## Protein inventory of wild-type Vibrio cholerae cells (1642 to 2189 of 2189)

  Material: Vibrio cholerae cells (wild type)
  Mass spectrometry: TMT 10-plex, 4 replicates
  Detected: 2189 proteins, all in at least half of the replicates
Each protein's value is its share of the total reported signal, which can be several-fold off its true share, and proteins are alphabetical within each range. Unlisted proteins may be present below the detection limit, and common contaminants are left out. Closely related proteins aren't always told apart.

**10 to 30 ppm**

| Gene name | Protein |
| --- | --- |
| argE | Acetylornithine deacetylase |
| bpt | Aspartate/glutamate leucyltransferase |
| btuD | Vitamin B12 import ATP-binding protein BtuD |
| cap2 | ATP-dependent ubiquitin transferase-like protein Cap2 |
| cca | Multifunctional CCA protein |
| ccmE | Cytochrome c-type biogenesis protein CcmE |
| cobB | NAD-dependent protein deacylase |
| cobQ | Cobyric acid synthase |
| copA | Copper-exporting P-type ATPase |
| cpdA | 3',5'-cyclic adenosine monophosphate phosphodiesterase CpdA |
| cspD | Cold shock-like protein CspD |
| cueR | HTH-type transcriptional regulator CueR |
| cysC | Adenylyl-sulfate kinase |
| cysZ | Sulfate transporter CysZ |
| dxr | 1-deoxy-D-xylulose 5-phosphate reductoisomerase |
| ectC | L-ectoine synthase |
| engB | Probable GTP-binding protein EngB |
| epsC | Type II secretion system protein C |
| epsH | Type II secretion system protein H |
| fabV2 | Enoyl-[acyl-carrier-protein] reductase [NADH] 2 |
| fdhD | Sulfur carrier protein FdhD |
| flaE | Flagellin E |
| flaG | Protein FlaG |
| flgH | Flagellar L-ring protein |
| flgJ | Peptidoglycan hydrolase FlgJ |
| ftsI | Peptidoglycan D,D-transpeptidase FtsI |
| fumC | Fumarate hydratase class II |
| greB | Transcription elongation factor GreB |
| gspK | Glucosamine kinase GspK |
| hap | Hemagglutinin/proteinase |
| hemH | Ferrochelatase |
| higB-2 | Toxin HigB-2 |
| hisA | 1-(5-phosphoribosyl)-5-[(5-phosphoribosylamino)methylideneamino] imidazole-4-carboxamide isomerase |
| hisD | Histidinol dehydrogenase |
| hslO | 33 kDa chaperonin |
| hutX | Intracellular heme transport protein HutX |
| ispE | 4-diphosphocytidyl-2-C-methyl-D-erythritol kinase |
| kdkA | 3-deoxy-D-manno-octulosonic acid kinase |
| lolB | Outer-membrane lipoprotein LolB |
| lptC | Lipopolysaccharide export system protein LptC |
| lpxM | Lipid A biosynthesis myristoyltransferase |
| menD | 2-succinyl-5-enolpyruvyl-6-hydroxy-3-cyclohexene-1-carboxylate synthase |
| mltG | Endolytic murein transglycosylase |
| mscL | Large-conductance mechanosensitive channel |
| msrAB | Peptide methionine sulfoxide reductase MsrA/MsrB |
| msrB | Peptide methionine sulfoxide reductase MsrB |
| nnr | Bifunctional NAD(P)H-hydrate repair enzyme Nnr |
| norM | Multidrug resistance protein NorM |
| opgH | Glucans biosynthesis glucosyltransferase H |
| parD | Antitoxin ParD |
| pcm | Protein-L-isoaspartate O-methyltransferase |
| pdxA | 4-hydroxythreonine-4-phosphate dehydrogenase |
| phhA | Phenylalanine-4-hydroxylase |
| phrA | Deoxyribodipyrimidine photo-lyase |
| plsX | Phosphate acyltransferase |
| priB | Replication restart protein PriB |
| prmC | Release factor glutamine methyltransferase |
| purE | N5-carboxyaminoimidazole ribonucleotide mutase |
| recN | DNA repair protein RecN |
| rhlE | ATP-dependent RNA helicase RhlE |
| rimP | Ribosome maturation factor RimP |
| rluE | Ribosomal large subunit pseudouridine synthase E |
| rmuC | DNA recombination protein RmuC homolog |
| rnd | Ribonuclease D |
| rnfG | Ion-translocating oxidoreductase complex subunit G |
| rnhB | Ribonuclease HII |
| rppH | RNA pyrophosphohydrolase |
| rsmC | Ribosomal RNA small subunit methyltransferase C |
| rsmI | Ribosomal RNA small subunit methyltransferase I |
| ruvC | Crossover junction endodeoxyribonuclease RuvC |
| sstT | Serine/threonine transporter SstT |
| surE | 5'-nucleotidase SurE |
| syd | Protein Syd |
| trmL | tRNA (cytidine(34)-2'-O)-methyltransferase |
| trpD | Anthranilate phosphoribosyltransferase |
| truC | tRNA pseudouridine synthase C |
| tseL | Toxin TseL |
| tsiV2 | Immunity protein TsiV2 |
| ung | Uracil-DNA glycosylase |
| uspB | Universal stress protein B homolog |
| VC_0031 | Acetolactate synthase |
| VC_0039 | SpoOM-related protein |
| VC_0041 | DUF3157 domain-containing protein |
| VC_0072 | Sensory box/GGDEF family protein |
| VC_0080 | Oxidoreductase |
| VC_0106 | N-acetyltransferase domain-containing protein |
| VC_0161 | Transcriptional activator IlvY |
| VC_0173 | Peptide ABC transporter, permease protein |
| VC_0196 | DNA helicase |
| VC_0199 | Hemolysin secretion ATP-binding protein, putative |
| VC_0204 | Transcriptional regulator, RpiR family |
| VC_0225 | Lipopolysaccharide biosynthesis protein, putative |
| VC_0233 | 3-deoxy-D-manno-octulosonic acid transferase |
| VC_0237 | O-antigen ligase-related domain-containing protein |
| VC_0238 | Transferase, hexapeptide repeat family |
| VC_0268 | Uncharacterized protein |
| VC_0300 | Cyclic nucleotide-binding domain-containing protein |
| VC_0334 | Acetyltransferase |
| VC_0401 | MSHA biogenesis protein MshK |
| VC_0403 | MSHA biogenesis protein MshM |
| VC_0404 | MSHA biogenesis protein MshN |
| VC_0421 | CN hydrolase domain-containing protein |
| VC_0502 | Type IV pilin, putative |
| VC_0516 | Phage integrase |
| VC_0533 | Lipoprotein NlpD |
| VC_0551 | Oxaloacetate decarboxylase beta chain |
| VC_0624 | Lipoprotein |
| VC_0629 | Multidrug resistance protein, putative |
| VC_0638 | Dihydropteroate synthase |
| VC_0689 | RCK N-terminal domain-containing protein |
| VC_0714 | DUF1904 domain-containing protein |
| VC_0732 | Transcriptional regulator, LysR family |
| VC_0781 | Transcriptional regulator, LysR family |
| VC_0787 | Transcriptional regulator, LysR family |
| VC_0809 | SWIM-type domain-containing protein |
| VC_0850 | UPF0125 protein VC_0850 |
| VC_0863 | Aminobenzoyl-glutamate transport protein |
| VC_0904 | Zn-ribbon-containing protein |
| VC_0936 | Polysaccharide export-related protein |
| VC_0957 | Zinc ribbon-containing protein |
| VC_0982 | Selenoprotein W-related protein |
| VC_1023 | Putative gluconeogenesis factor |
| VC_1041 | Protein-tyrosine-phosphatase |
| VC_1044 | DUF3379 domain-containing protein |
| VC_1045 | RNA polymerase sigma factor |
| VC_1061 | Cysteine synthase/cystathionine beta-synthase family protein |
| VC_1086 | Response regulator |
| VC_1096 | GST C-terminal domain-containing protein |
| VC_1106 | Preprotein translocase SecA subunit-related protein |
| VC_1108 | Replication-associated recombination protein A |
| VC_1122 | Cyclopropane-fatty-acyl-phospholipid synthase |
| VC_1145 | Putative transport protein VC_1145 |
| VC_1147 | Iron-containing alcohol dehydrogenase |
| VC_1157 | Response regulator |
| VC_1186 | SanA protein |
| VC_1196 | DUF2786 domain-containing protein |
| VC_1200 | Trypsin, putative |
| VC_1206 | Histidine utilization repressor |
| VC_1270 | Glyoxylase II family protein |
| VC_1278 | Transcriptional regulator, MarR family |
| VC_1286 | Transcriptional regulator, LacI family |
| VC_1299 | 6-carboxy-5,6,7,8-tetrahydropterin synthase |
| VC_1301 | Serine transporter |
| VC_1320 | DNA-binding response regulator |
| VC_1332 | DUF112 domain-containing protein |
| VC_1343 | Peptidase, M20A family |
| VC_1363 | Precorrin-2 dehydrogenase |
| VC_1372 | GGDEF family protein |
| VC_1400 | HEAT repeat domain-containing protein |
| VC_1405 | Methyl-accepting chemotaxis protein |
| VC_1409 | Multidrug resistance protein, putative |
| VC_1430 | Bax protein, putative |
| VC_1431 | DUF2987 domain-containing protein |
| VC_1442 | Cytochrome-c oxidase |
| VC_1449 | Uncharacterized protein |
| VC_1499 | ABC transporter, ATP-binding protein |
| VC_1521 | Histidine kinase |
| VC_1549 | Glycerol-3-phosphate ABC transporter, periplasmic glycerol-3-phosphate-binding protein |
| VC_1555 | YhcH/YjgK/YiaL family protein |
| VC_1557 | Transcriptional regulator, LacI family |
| VC_1561 | Transcriptional regulator, LysR family |
| VC_1568 | ABC transporter, ATP-binding protein |
| VC_1576 | N(4)-acetylcytidine amidohydrolase |
| VC_1601 | Solute-binding protein family 3/N-terminal domain-containing protein |
| VC_1604 | Transcriptional regulatory protein |
| VC_1612 | Fimbrial biogenesis and twitching motility protein, putative |
| VC_1628 | CrtC domain-containing protein |
| VC_1630 | ABC transporter, ATP-binding protein |
| VC_1632 | NAD(P)-bd_dom domain-containing protein |
| VC_1641 | EAL domain-containing protein |
| VC_1645 | HAD superfamily hydrolase |
| VC_1653 | Phosphorelay protein LuxU |
| VC_1679 | Psp operon transcriptional activator |
| VC_1684 | Peptide ABC transporter, ATP-binding protein |
| VC_1687 | Inorganic diphosphatase |
| VC_1690 | Alpha-1,6-galactosidase, putative |
| VC_1766 | DUF262 domain-containing protein |
| VC_1772 | WYL domain-containing protein |
| VC_1840 | 4HBT domain-containing protein |
| VC_1857 | Primosomal replication protein N |
| VC_1865 | Integral membrane protein |
| VC_1867 | Exonuclease |
| VC_1876 | UPF0434 protein VC_1876 |
| VC_1884 | Lipoprotein-releasing system transmembrane protein lolC |
| VC_1885 | PilZ domain-containing protein |
| VC_1889 | Ribosomal-protein-serine acetyltransferase, putative |
| VC_1926 | C4-dicarboxylate transport transcriptional regulatory protein |
| VC_1951 | Cytochrome c-type protein |
| VC_1957 | YcgL domain-containing protein VC_1957 |
| VC_1963 | DUF1244 domain-containing protein |
| VC_1966 | PlsC domain-containing protein |
| VC_1990 | ATP-dependent helicase, DinG family |
| VC_2004 | Cofac_haem_bdg domain-containing protein |
| VC_2070 | Phosphohistidine phosphatase |
| VC_2080 | Transcriptional regulator, AraC/XylS family |
| VC_2113 | Transporting ATPase |
| VC_2162 | Permease PerM, putative |
| VC_2172 | Cys-tRNA(Pro)/Cys-tRNA(Cys) deacylase |
| VC_2191 | Flagellar hook-associated protein 1 |
| VC_2205 | Polar flagellar FlgN |
| VC_2206 | Lipoprotein |
| VC_2212 | Fe3+-citrate ABC transporter substrate-binding protein |
| VC_2224 | GGDEF family protein |
| VC_2229 | Glutamine amidotransferase type-2 domain-containing protein |
| VC_2235 | Methyltransf_11 domain-containing protein |
| VC_2280 | Zn_protease domain-containing protein |
| VC_2285 | GGDEF family protein |
| VC_2337 | Transcriptional regulator, LacI family |
| VC_2346 | Smp protein, putative |
| VC_2358 | Hemerythrin domain-containing protein |
| VC_2378 | Uncharacterized protein |
| VC_2395 | DUF721 domain-containing protein |
| VC_2421 | AmpD protein |
| VC_2423 | Fimbrial protein |
| VC_2434 | Dehydrogenase |
| VC_2444 | General secretion pathway protein B, putative |
| VC_2456 | Porin domain-containing protein |
| VC_2466 | Anti-sigma-E factor RseA |
| VC_2499 | Uncharacterized protein |
| VC_2546 | Putative gamma-glutamylcyclotransferase VC_2546 |
| VC_2554 | ABC-type antimicrobial peptide transport system, permease component |
| VC_2555 | Lipoprotein |
| VC_2556 | Uncharacterized protein |
| VC_2610 | AB hydrolase-1 domain-containing protein |
| VC_2683 | Cystathionine gamma-synthase |
| VC_2692 | Transcriptional regulator CpxR |
| VC_2702 | Transcriptional regulator, LuxR family |
| VC_2713 | Histidine kinase |
| VC_A0005 | DUF3283 family protein |
| VC_A0010 | YibL family ribosome-associated protein |
| VC_A0051 | ATP-dependent transcriptional regulator |
| VC_A0072 | Phosphate transport system permease protein PstA |
| VC_A0074 | GGDEF family protein |
| VC_A0082 | Transcriptional regulator, LysR family |
| VC_A0097 | NUDIX hydrolase |
| VC_A0099 | Oxidoreductase, Gfo/Idh/MocA family |
| VC_A0103 | Sulfate permease family protein |
| VC_A0107 | Type VI secretion system contractile sheath small subunit |
| VC_A0114 | Type VI secretion system baseplate subunit TssK |
| VC_A0121 | ImpA_N domain-containing protein |
| VC_A0142 | C4-dicarboxylate transport transcriptional regulatory protein |
| VC_A0165 | GGDEF family protein |
| VC_A0169 | BatD protein |
| VC_A0172 | VWFA domain-containing protein |
| VC_A0174 | DUF58 domain-containing protein |
| VC_A0181 | Mechanosensitive ion channel MscS domain-containing protein |
| VC_A0194 | Potassium channel protein, putative |
| VC_A0195 | OMP_b-brl domain-containing protein |
| VC_A0198 | DNA (cytosine-5-)-methyltransferase |
| VC_A0201 | Uncharacterized protein |
| VC_A0208 | Nicotinate-nucleotide adenylyltransferase |
| VC_A0230 | Iron(III) ABC transporter, ATP-binding protein |
| VC_A0238 | Histidine kinase |
| VC_A0242 | Hexulose-6-phosphate synthase SgbH, putative |
| VC_A0269 | Decarboxylase, group II |
| VC_A0309 | HNH domain-containing protein |
| VC_A0322 | Uncharacterized protein |
| VC_A0345 | DUF1349 domain-containing protein |
| VC_A0414 | Lipoprotein |
| VC_A0422 | Antitoxin |
| VC_A0423 | Plasmid stabilization system protein |
| VC_A0428 | Uncharacterized protein |
| VC_A0478 | Uncharacterized protein |
| VC_A0487 | N-acetyltransferase domain-containing protein |
| VC_A0498 | Uncharacterized protein |
| VC_A0538 | Cytochrome b561, putative |
| VC_A0540 | Formate transporter 1, putative |
| VC_A0542 | Transcriptional regulator, LysR family |
| VC_A0550 | Peptidase M50 domain-containing protein |
| VC_A0554 | Oxalate/formate antiporter, putative |
| VC_A0557 | GGDEF family protein |
| VC_A0567 | DUF2861 domain-containing protein |
| VC_A0582 | Uncharacterized protein |
| VC_A0590 | Peptide ABC transporter, permease protein, putative |
| VC_A0618 | Molybdopterin biosynthesis MoeB protein |
| VC_A0627 | rRNA methylase, putative |
| VC_A0632 | MutT/nudix family protein |
| VC_A0638 | Transporter, AcrB/D/F family |
| VC_A0654 | Sucrose operon repressor ScrR, putative |
| VC_A0662 | CbbY family protein |
| VC_A0710 | Periplasmic protein TorT |
| VC_A0712 | Pyrazinamidase/nicotinamidase |
| VC_A0719 | Histidine kinase |
| VC_A0726 | Molybdenum ABC transporter, periplasmic molybdenum-binding protein |
| VC_A0752 | Thioredoxin 2 |
| VC_A0767 | Transcriptional regulator, TetR family |
| VC_A0781 | Uncharacterized protein |
| VC_A0812 | Leucine aminopeptidase-related protein |
| VC_A0813 | Aminopeptidase |
| VC_A0830 | Transcriptional regulator, LysR family |
| VC_A0850 | Uncharacterized response regulatory protein VC_A0850 |
| VC_A0884 | Non-hemolytic enterotoxin lytic component L1 |
| VC_A0888 | Transcriptional regulator, LuxR family |
| VC_A0889 | Transcriptional regulator, LysR family |
| VC_A0893 | Soluble cytochrome b562 |
| VC_A0901 | DSBA domain-containing protein |
| VC_A0905 | Carbohydrate diacid regulator |
| VC_A0920 | Leucine-rich repeat protein |
| VC_A0936 | Peptidase_M14 domain-containing protein |
| VC_A0941 | Acyl-CoA thioester hydrolase-related protein |
| VC_A0957 | Malate synthase-related protein |
| VC_A0965 | GGDEF family protein |
| VC_A0982 | Transcriptional regulator, LysR family |
| VC_A0986 | Putative phosphoenolpyruvate synthase regulatory protein |
| VC_A0988 | Methyl-accepting chemotaxis protein |
| VC_A0991 | Transcriptional regulator, LysR family |
| VC_A1004 | FAA_hydrolase domain-containing protein |
| VC_A1008 | Outer membrane protein, putative |
| VC_A1018 | Ada regulatory protein |
| VC_A1042 | Ccm2-related protein |
| VC_A1048 | Oxidoreductase, Gfo/Idh/MocA family |
| VC_A1063 | Ornithine decarboxylase, inducible |
| VC_A1093 | Purine-binding chemotaxis protein CheW |
| xerC | Tyrosine recombinase XerC |
| xni | Flap endonuclease Xni |
| ybeY | Endoribonuclease YbeY |
| znuC | Zinc import ATP-binding protein ZnuC |

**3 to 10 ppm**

| Gene | Name |
| --- | --- |
| acyP | Acylphosphatase |
| bioB | Biotin synthase |
| cap3 | CD-NTase/cGAS isopeptidase |
| cdgJ | Cyclic di-GMP phosphodiesterase CdgJ |
| cheD | Probable chemoreceptor glutamine deamidase CheD |
| clpS | ATP-dependent Clp protease adapter protein ClpS |
| coaA | Pantothenate kinase |
| ctxA | Cholera enterotoxin subunit A |
| dabA | Probable inorganic carbon transporter subunit DabA |
| dns | Extracellular deoxyribonuclease |
| dsbD | Thiol:disulfide interchange protein DsbD |
| dsbE | Thiol:disulfide interchange protein DsbE |
| dusB | tRNA-dihydrouridine synthase B |
| epsK | Type II secretion system protein K |
| epsM | Type II secretion system protein M |
| gluQ | Glutamyl-Q tRNA(Asp) synthetase |
| gmhB | D-glycero-beta-D-manno-heptose-1,7-bisphosphate 7-phosphatase |
| hlyA | Hemolysin |
| mbaA | Biofilm architecture maintenance protein MbaA |
| menF | Isochorismate synthase MenF |
| nanH | Sialidase |
| napD | Chaperone NapD |
| plsY | Glycerol-3-phosphate acyltransferase |
| recF | DNA replication and repair protein RecF |
| recR | Recombination protein RecR |
| rnhA | Ribonuclease HI |
| rnt | Ribonuclease T |
| rsmJ | Ribosomal RNA small subunit methyltransferase J |
| rsuA | Ribosomal small subunit pseudouridine synthase A |
| tcpA | Toxin coregulated pilin |
| tcpH | Toxin coregulated pilus biosynthesis protein H |
| tcpP | Toxin coregulated pilus biosynthesis protein P |
| thiL | Thiamine-monophosphate kinase |
| tilS | tRNA(Ile)-lysidine synthase |
| tmcA | tRNA(Met) cytidine acetyltransferase TmcA |
| torA | Trimethylamine-N-oxide reductase |
| trmD | tRNA (guanine-N(1)-)-methyltransferase |
| ubiJ | Ubiquinone biosynthesis accessory factor UbiJ |
| VC_0068 | Transcriptional regulator, LysR family |
| VC_0264 | Metallo-beta-lactamase family protein RNA-specific |
| VC_0317 | N-acetyltransferase domain-containing protein |
| VC_0389 | Na+/H+ antiporter, putative |
| VC_0425 | Beta-mannosidase-like galactose-binding domain-containing protein |
| VC_0464 | Transcriptional regulator, LuxR family |
| VC_0493 | Uncharacterized protein |
| VC_0615 | Endoglucanase-related protein |
| VC_0640 | Protein-export membrane protein SecG |
| VC_0661 | tRNA1(Val) (adenine(37)-N6)-methyltransferase |
| VC_0684 | Peptidyl-prolyl cis-trans isomerase |
| VC_0694 | Histidine kinase |
| VC_0721 | Phosphate-binding protein |
| VC_0724 | Phosphate ABC transporter, permease protein |
| VC_0799 | Citrate lyase alpha chain |
| VC_0803 | RNA methyltransferase, TrmH family |
| VC_0812 | Helicase-related protein |
| VC_0814 | Transcriptional regulator, putative |
| VC_0840 | Accessory colonization factor AcfB |
| VC_0841 | Accessory colonization factor AcfC |
| VC_0844 | Accessory colonization factor AcfA |
| VC_0873 | Inner membrane protein |
| VC_0909 | Trehalose operon repressor |
| VC_0925 | Polysaccharide biosynthesis protein, putative |
| VC_0979 | Oxidoreductase, short-chain dehydrogenase/reductase family |
| VC_1002 | DedD protein |
| VC_1131 | Na_H_antiporter domain-containing protein |
| VC_1194 | J domain-containing protein |
| VC_1212 | DNA polymerase |
| VC_1264 | Iron-regulated protein A, putative |
| VC_1284 | 6-phospho-beta-glucosidase |
| VC_1315 | Histidine kinase |
| VC_1319 | Histidine kinase |
| VC_1340 | PrpE protein |
| VC_1370 | GGDEF family protein |
| VC_1377 | Exonuclease domain-containing protein |
| VC_1408 | Transcriptional regulator, TetR family |
| VC_1444 | Histidine kinase |
| VC_1445 | Histidine kinase |
| VC_1454 | RstA1 protein |
| VC_1518 | DUF3305 domain-containing protein |
| VC_1535 | Methyl-accepting chemotaxis protein |
| VC_1580 | Transcriptional regulator, LysR family |
| VC_1598 | ABC transporter, periplasmic substrate-binding protein-related protein |
| VC_1617 | Transcriptional regulator, LysR family |
| VC_1639 | Histidine kinase |
| VC_1647 | Transport protein |
| VC_1668 | Pseudouridine synthase Rlu family protein |
| VC_1672 | DNA-3-methyladenine glycosidase I |
| VC_1676 | Phage shock protein C |
| VC_1677 | Phage shock protein B |
| VC_1682 | Peptide ABC transporter, permease protein |
| VC_1701 | HotDog ACOT-type domain-containing protein |
| VC_1713 | Transcriptional regulator, AsnC family |
| VC_1746 | Transcriptional regulator, TetR family |
| VC_1758 | Integrase, phage family |
| VC_1760 | Helicase, putative |
| VC_1771 | Helicase/UvrB N-terminal domain-containing protein |
| VC_1798 | Eha protein |
| VC_1811 | NYN domain-containing protein |
| VC_1817 | Sigma-54 dependent transcriptional regulator |
| VC_1821 | PTS system, fructose-specific IIBC component |
| VC_1823 | PTS system, fructose-specific IIB component |
| VC_1824 | PTS system, nitrogen regulatory IIA component, putative |
| VC_1925 | Histidine kinase |
| VC_1937 | PlsC domain-containing protein |
| VC_1945 | FAD monooxygenase, PheA/TfdB family |
| VC_2002 | Periplasmic protein |
| VC_2015 | DNA polymerase III subunit delta' |
| VC_2027 | 7-methyl-GTP pyrophosphatase |
| VC_2037 | Na+/H+ antiporter |
| VC_2048 | VacJ lipoprotein |
| VC_2060 | CheW-like domain-containing protein |
| VC_2075 | Histidine triad family protein |
| VC_2103 | Transcriptional regulator, LysR family |
| VC_2150 | Arsenate reductase |
| VC_2176 | UPF0162 protein VC_2176 |
| VC_2190 | Flagellar hook-associated protein FlgL |
| VC_2196 | Flagellar basal-body rod protein FlgF |
| VC_2302 | RNA polymerase sigma-70 factor, ECF subfamily |
| VC_2370 | Sensory box/GGDEF family protein |
| VC_2467 | RNA polymerase sigma-E factor |
| VC_2478 | Cell division protein ZapA |
| VC_2484 | Long-chain-fatty-acid--CoA ligase, putative |
| VC_2489 | Transcriptional regulator, TetR family |
| VC_2534 | Magnesium transporter MgtE |
| VC_2601 | Sodium-type flagellar protein MotX |
| VC_2605 | Uncharacterized protein |
| VC_2676 | Cell division protein FtsN, putative |
| VC_2739 | AsmA domain-containing protein |
| VC_2748 | Histidine kinase |
| VC_2760 | Transcriptional regulator, LysR family |
| VC_2761 | Bcr/CflA family efflux transporter |
| VC_A0039 | Uncharacterized protein |
| VC_A0048 | GTPase |
| VC_A0049 | GGDEF family protein |
| VC_A0071 | Phosphate transport system permease protein |
| VC_A0106 | Sel1 repeat family protein |
| VC_A0140 | Spindolin-related protein |
| VC_A0141 | Histidine kinase |
| VC_A0148 | TagA-related protein |
| VC_A0154 | Uncharacterized protein |
| VC_A0160 | Aromatic amino acid permease |
| VC_A0178 | FrnE protein |
| VC_A0241 | Hexulose-6-phosphate isomerase SgbU, putative |
| VC_A0257 | Sensor histidine kinase |
| VC_A0359 | Toxin |
| VC_A0415 | VOC domain-containing protein |
| VC_A0421 | Lipoprotein |
| VC_A0441 | HNH endonuclease |
| VC_A0459 | Lipoprotein |
| VC_A0483 | Uncharacterized protein |
| VC_A0488 | Antitoxin |
| VC_A0497 | DUF4160 domain-containing protein |
| VC_A0532 | DNA-binding response regulator |
| VC_A0558 | Gamma-glutamyltranspeptidase, putative |
| VC_A0560 | GGDEF family protein |
| VC_A0562 | Transcriptional activator HlyU |
| VC_A0586 | HTH tetR-type domain-containing protein |
| VC_A0589 | Peptide ABC transporter, permease protein, putative |
| VC_A0630 | D-3-phosphoglycerate dehydrogenase-related protein |
| VC_A0646 | PlsC domain-containing protein |
| VC_A0675 | Sensor protein |
| VC_A0704 | Phosphoglycerate transport system transcriptional regulatory protein PgtA |
| VC_A0718 | FUSC-like domain-containing protein |
| VC_A0730 | SIR2_2 domain-containing protein |
| VC_A0778 | AHS2 domain-containing protein |
| VC_A0798 | CbbY family protein |
| VC_A0806 | DUF3024 domain-containing protein |
| VC_A0833 | Transcriptional regulator, LysR family |
| VC_A0851 | HATPase_c domain-containing protein |
| VC_A0871 | Transcriptional regulator, GntR family |
| VC_A0931 | 3'3'-cGAMP-specific phosphodiesterase 3 |
| VC_A0951 | UPF0145 protein VC_A0951 |
| VC_A0971 | DUF2850 domain-containing protein |
| VC_A0993 | N-ethylmaleimide reductase |
| VC_A0999 | Transcriptional regulator, TetR family |
| VC_A1017 | Methylated-DNA--protein-cysteine methyltransferase |
| VC_A1032 | Lipoprotein |
| VC_A1037 | Amino acid ABC transporter, ATP-binding protein |
| VC_A1050 | Glycerol kinase |
| VC_A1078 | Transcriptional regulator, LuxR family |
| VC_A1094 | Purine-binding chemotaxis protein CheW |
| VC_A1098 | ABC transporter, periplasmic substrate-binding protein |
| VC_A1105 | DNA-binding response regulator |
| vgrG3 | Type VI secretion system spike protein VgrG3 |

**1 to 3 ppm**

| Gene | Description |
| --- | --- |
| ccmA | Cytochrome c biogenesis ATP-binding export protein CcmA |
| fbpC | Fe(3+) ions import ATP-binding protein FbpC |
| higA-2 | Antitoxin HigA-2 |
| modC | Molybdenum import ATP-binding protein ModC |
| mtlD | Mannitol-1-phosphate 5-dehydrogenase |
| ppx | Exopolyphosphatase |
| shyB | Peptidoglycan DD-endopeptidase ShyB |
| torD | Chaperone protein TorD |
| VC_0038 | Uncharacterized protein |
| VC_0050 | DNA topoisomerase I-related protein |
| VC_0113 | Methyltransferase-related protein |
| VC_0393 | Ligase |
| VC_0411 | MSHA pilin protein MshD |
| VC_0580 | UPF0102 protein VC_0580 |
| VC_0725 | Phosphate transport system permease protein PstA |
| VC_0885 | DUF3301 domain-containing protein |
| VC_1121 | Plasmid partition ParA protein |
| VC_1189 | Uncharacterized protein |
| VC_1201 | DUF3581 domain-containing protein |
| VC_1339 | AcnD-accessory protein PrpF |
| VC_1390 | Transcriptional regulator, LysR family |
| VC_1446 | Toxin secretion transporter, putative |
| VC_1467 | HTH cro/C1-type domain-containing protein |
| VC_1534 | Fatty acid hydroxylase domain-containing protein |
| VC_1605 | Histidine kinase |
| VC_1852 | UPF0225 protein VC_1852 |
| VC_2047 | Oxidoreductase, short-chain dehydrogenase/reductase family |
| VC_2128 | Flagellar hook-length control protein FliK, putative |
| VC_2154 | DUF2897 domain-containing protein |
| VC_2324 | Transcriptional regulator, LysR family |
| VC_2454 | GGDEF family protein |
| VC_2621 | Extracellular nuclease-related protein |
| VC_A0115 | DotU domain-containing protein |
| VC_A0119 | ImpA_N domain-containing protein |
| VC_A0155 | NADH dehydrogenase, putative |
| VC_A0291 | Site-specific recombinase IntI4 |
| VC_A0559 | Omp_AT domain-containing protein |
| VC_A0625 | TonB receptor-related protein |
| VC_A0722 | Flagellar basal-body/hook protein C-terminal domain-containing protein |
| VC_A0788 | DnaJ-related protein |
| VC_A0990 | ATP-dependent RNA helicase, DEAD box family |
| viuA | Ferric vibriobactin receptor ViuA |

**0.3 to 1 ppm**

| Gene name | Protein name |
| --- | --- |
| phnX | Phosphonoacetaldehyde hydrolase |
| VC_1565 | Outer membrane protein TolC, putative |
| VC_1952 | Chitinase |
| VC_A0686 | Iron(III) ABC transporter, permease protein |

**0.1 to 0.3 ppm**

| Symbol | Protein |
| --- | --- |
| VC_1514 | Transcriptional initiation protein Tat |